CHLRE_13g606050v5 – Tyrosine--tRNA ligase in Chlamydomonas reinhardtii

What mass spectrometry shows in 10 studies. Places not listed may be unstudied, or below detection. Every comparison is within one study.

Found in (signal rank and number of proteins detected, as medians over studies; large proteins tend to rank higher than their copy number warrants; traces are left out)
cultured cells: rank 1800 of 3100 (8 studies, middle half 1300 to 2100)

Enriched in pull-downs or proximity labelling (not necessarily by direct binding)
anti-HA pull-downs from Chlamydomonas reinhardtii cells | HA-tagged uL5 pull-down (chloramphenicol) vs untagged control pull-down | quantified only in uL5 chloramphenicol (n=3)
anti-HA pull-downs of plastid ribosomes (uL5c-HA) from Chlamydomonas reinhardtii CC-1690 cells vs anti-HA pull-downs from Chlamydomonas reinhardtii CC-1690 cells without HA-tagged protein | uL5c-HA pull-down vs untagged control, both at 25 °C | quantified only in L5-HA 25C (n=3)
anti-HA pull-downs of plastid ribosomes (uL5c-HA) from Chlamydomonas reinhardtii CC-1690 cells vs anti-HA pull-downs from Chlamydomonas reinhardtii CC-1690 cells without HA-tagged protein | uL5c-HA pull-down vs untagged control, both after 15 min at 40 °C | quantified only in L5-HA 15 min heat (n=3)
anti-HA pull-downs of plastid ribosomes (uL5c-HA) from Chlamydomonas reinhardtii CC-1690 cells vs anti-HA pull-downs from Chlamydomonas reinhardtii CC-1690 cells without HA-tagged protein | uL5c-HA pull-down vs untagged control, both after 180 min at 40 °C | quantified only in L5-HA 180 min heat (n=3)